**tRNA-dihydrouridine(47) synthase [NAD(P)(+)]-like (Dus3l), Rattus norvegicus**

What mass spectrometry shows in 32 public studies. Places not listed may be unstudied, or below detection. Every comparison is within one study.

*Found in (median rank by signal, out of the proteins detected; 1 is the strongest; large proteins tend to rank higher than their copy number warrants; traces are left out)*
  bone marrow mesenchymal stromal cells	rank 770 of 7300 (1 study)
  NR8383 macrophages	rank 470 of 1300 (1 study)
  INS-1 cells	rank 1400 of 5000 (1 study)
  heart primordium	rank 1800 of 7200 (1 study)
  PC12 cells	rank 930 of 1900 (1 study)
  primitive heart tube	rank 2100 of 7100 (1 study)
  INS-1E cells	rank 2100 of 6300 (2 studies, 1700 to 2400)
  atrial cardiomyocytes	rank 1900 of 4400 (1 study)
  INS-1 832/13 cells	rank 1600 of 3200 (1 study)
  NR8383 cells	rank 1900 of 3700 (2 studies, 480 to 3400)
  ovary	rank 1600 of 2300 (1 study)
  cultured neuronal cells	rank 2600 of 6300 (1 study)
  RCS cells	rank 1900 of 3400 (1 study)
  thymus	rank 2100 of 3800 (1 study)
  testis	rank 2300 of 4200 (2 studies, 1900 to 2800)
  kidney	rank 3200 of 7600 (2 studies, 2800 to 3500)
  liver	rank 2700 of 4600 (3 studies, 1800 to 3400)
  spinal cord	rank 3300 of 6000 (2 studies)
  cortical neurons	rank 3200 of 4700 (1 study)
  neurointermediate lobe of pituitary	rank 4000 of 7400 (2 studies, 3900 to 4200)
  heart	rank 4000 of 6500 (2 studies, 3900 to 4000)
  right atrium	rank 3900 of 5700 (1 study)
  glomerulus	rank 4100 of 6200 (1 study)
  left atrium	rank 3900 of 5600 (1 study)
  hippocampus	rank 5000 of 8500 (2 studies)

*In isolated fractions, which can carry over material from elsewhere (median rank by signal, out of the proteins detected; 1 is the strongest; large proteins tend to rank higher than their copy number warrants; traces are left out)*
  INS-1E cells, membranes	rank 2000 of 9300 (1 study)
  INS-1E cells, nucleus	rank 2200 of 9300 (1 study)

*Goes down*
  angiotumoroid (tumor cells plus microvascular fragments) vs microvascular fragment spheroid, in angiotumoroids of primary rat breast tumor cells co-cultured with adipose-derived microvascular fragments in low-attachment culture vs spheroids of rat adipose-derived microvascular fragments grown in low-attachment culture: 1.5× (n=4)

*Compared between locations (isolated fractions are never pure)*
  testis vs kidney, in Rattus norvegicus: 2.4× higher (n=4)